== EGK_12122 Biotinidase in Macaca mulatta ==

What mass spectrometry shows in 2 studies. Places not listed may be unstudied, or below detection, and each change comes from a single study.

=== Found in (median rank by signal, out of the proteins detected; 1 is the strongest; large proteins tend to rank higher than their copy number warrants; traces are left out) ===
* aqueous humor	#110 of 170 (1 study)
* kidney	#1800 of 5900 (1 study)
* thyroid gland	#1900 of 5000 (1 study)

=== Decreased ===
* aqueous humor of rhesus macaques with porcine corneal xenografts | rejection ongoing vs surviving non-rejected graft | 1.9× (n=5)